Bloc1s3 – Biogenesis of lysosome-related organelles complex 1 subunit 3 in Rattus norvegicus

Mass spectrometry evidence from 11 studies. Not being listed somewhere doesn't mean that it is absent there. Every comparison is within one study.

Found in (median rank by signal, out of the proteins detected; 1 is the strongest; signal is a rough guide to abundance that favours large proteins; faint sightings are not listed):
kidney tubules	no. 1900 of 5900 (1 study)
kidney	no. 2800 of 7300 (3 studies, 2300 to 3000)
testis	no. 2600 of 5600 (1 study)
PC12 cells	no. 2300 of 3900 (1 study)
NR8383 cells	no. 2900 of 6000 (1 study)
lung	no. 3600 of 7600 (2 studies, 3400 to 3900)
glomerulus	no. 3400 of 6200 (1 study)
bone marrow mesenchymal stromal cells	no. 3900 of 7300 (1 study)
heart primordium	no. 4100 of 7200 (1 study)
primitive heart tube	no. 4300 of 7100 (1 study)

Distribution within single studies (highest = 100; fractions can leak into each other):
kidney 100, testis 80, lung 47, skeletal muscle 42

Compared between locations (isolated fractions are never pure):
cytoplasm vs total lysate [Rattus norvegicus INS-1E cells]: 2.6-fold higher (n=3)
tubules vs glomeruli, after ex vivo perifusion [Rattus norvegicus]: 3.9-fold higher (n=3)
lung vs kidney [Rattus norvegicus]: 2.2-fold lower (n=4)
leg muscle vs kidney [Rattus norvegicus]: 2.2-fold lower (n=4)

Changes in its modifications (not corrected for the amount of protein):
T59 and/or S61 phosphorylation (D4A3V6): hyperosmotic stress vs untreated [differentiated rat L6 myotubes]: 1.9-fold lower (n=3)